## MBTPS2 – Membrane-bound transcription factor site-2 protease in Homo sapiens

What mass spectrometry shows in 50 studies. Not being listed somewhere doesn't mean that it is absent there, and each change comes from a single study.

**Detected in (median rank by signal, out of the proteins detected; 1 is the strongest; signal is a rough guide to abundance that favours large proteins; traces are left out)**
cultured adipocytes  rank 2400 of 6000 (1 study)
QBI-293 cells  rank 3000 of 7000 (1 study)
induced hepatocytes  rank 3200 of 5900 (1 study)
A549 cells (Homo sapiens with Influenza A virus)  rank 4000 of 8800 (2 studies, 2800 to 5200)
valve interstitial cells  rank 4300 of 7600 (1 study)
SH-SY5Y cells  rank 4600 of 8400 (3 studies, 4400 to 6200)
A549 cells  rank 4400 of 7500 (3 studies, 2700 to 5000)
MIA PaCa-2 cells  rank 4400 of 7300 (2 studies, 4100 to 4700)
SW480 cells  rank 4800 of 8500 (1 study)
iPSC-derived dopaminergic neurons  rank 4900 of 8800 (1 study)
fibroblasts  rank 4600 of 7600 (1 study)
MFM223 and MDA-MB-231 cells  rank 4500 of 6900 (1 study)
iPSC-derived neurons  rank 4900 of 8100 (2 studies, 4700 to 5100)
midbrain organoids  rank 4400 of 6300 (1 study)
A549-hACE2 cells (Homo sapiens with Severe acute respiratory syndrome coronavirus 2)  rank 4600 of 6700 (1 study)
A549-hACE2 cells  rank 4600 of 6700 (1 study)
Huh7 cells  rank 4900 of 7400 (3 studies, 3600 to 6900)
MDA-MB-231 cells  rank 5700 of 9400 (1 study)
OV231 cells  rank 5000 of 7200 (1 study)
HEK293T cells  rank 5900 of 9600 (3 studies, 4100 to 6400)
HEK293 cells  rank 5800 of 9100 (4 studies, 4200 to 6500)
induced pluripotent stem cells  rank 5400 of 7800 (1 study)
iPSC-derived cardiomyocytes  rank 6600 of 11000 (1 study)
foreskin fibroblasts  rank 6200 of 8800 (1 study)
SK-MEL-28 cells  rank 6900 of 11000 (1 study)
HCT116 cells  rank 7400 of 11000 (1 study)

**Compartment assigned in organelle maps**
Golgi apparatus  U2OS cells
golgi apparatus  Flp-In 293 cells

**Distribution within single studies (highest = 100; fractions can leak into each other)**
thyroid cancer cells 100, pleura cancer cell lines 94, central nervous system cancer cell lines 73, skin cancer cell lines 66, down to haematopoietic and lymphoid cancer cell lines 39
SNU-182 cells 100, PLC/PRF/5 cells 49, HLF cells 12, HLE cells 10, down to PH5CH hepatocytes 2
SNU-182 cells 100, PLC/PRF/5 cells 50, HLF cells 12, HLE cells 10, down to PH5CH cells 2

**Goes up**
DZNep vs vehicle, mock-infected [human A549-ACE2 cells]: quantified only in mock DZNep (n=4)
day 14 of neuronal induction vs undifferentiated iPSCs [human iPSC-derived cells carrying doxycycline-inducible NGN2, cultured feeder-free]: 1.7-fold (n=3)
day 3 of neuronal differentiation vs undifferentiated iPSCs [human KOLF2.1J iPSCs differentiated into neurons in culture]: 2.1-fold (n=5)
day 7 of neuronal differentiation vs undifferentiated iPSCs [human KOLF2.1J iPSCs differentiated into neurons in culture]: 1.6-fold (n=5)
day 21 of neuronal differentiation vs undifferentiated iPSCs [human KOLF2.1J iPSCs differentiated into neurons in culture]: 1.9-fold (n=5)
differentiation day 3 (72 h) vs proliferating myoblasts (day -1) [immortalized human KM155C25 skeletal muscle satellite cells]: 1.3-fold (n=3)
differentiation day 4 (96 h) vs proliferating myoblasts (day -1) [immortalized human KM155C25 skeletal muscle satellite cells]: 1.4-fold (n=3)
compound T (48 h) vs DMSO [human LNCaP cells]: 1.7-fold (n=3)
500 nM brequinar (7 days) vs DMSO [human PaTu-8902 pancreatic cancer cells]: 1.3-fold (n=3)
5 uM brequinar (7 days) vs DMSO [human PaTu-8902 pancreatic cancer cells]: 1.4-fold (n=3)
2% DMSO vs N2B27 medium without DMSO [human naive pluripotent stem cells differentiated in 2D culture toward trophectoderm]: 1.7-fold

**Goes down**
vemurafenib (24 h) vs untreated [human A375 melanoma cells]: quantified only in untreated (n=3)
5 µM FRB44 vs untreated [patient-derived GNS166 glioma stem cells cultured as adherent neural stem cell cultures]: 1.5-fold (n=4)
chronic heat stress 39 °C for 1 day vs 37 °C, wild type [human HEK293T cells]: 3.1-fold (n=3)
iPSC 201B7 vs parental dermal fibroblasts [human induced pluripotent stem cells 201B7 vs human dermal fibroblasts HDF1388 in culture]: 2.3-fold (n=3)
10 µM TBBPA vs DMSO (8 days) [in vitro differentiated human SGBS adipocytes]: 2.8-fold (n=4)

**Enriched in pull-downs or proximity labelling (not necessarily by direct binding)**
TOMM22-FLAG pull-down vs empty vector pull-down, both after tBu-PhoX crosslinking [anti-FLAG pull-downs from mitochondria of human HEK293T cells]: quantified only in TOMM22-FLAG crosslinked (n=5)